## TG 22:6_18:2_18:0

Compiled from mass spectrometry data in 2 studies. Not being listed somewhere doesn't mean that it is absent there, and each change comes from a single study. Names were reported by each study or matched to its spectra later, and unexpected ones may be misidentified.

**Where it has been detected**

blood plasma (Homo sapiens)  1 study
lung (Mus musculus)  1 study
lung (Mus musculus with Mycobacterium tuberculosis)  1 study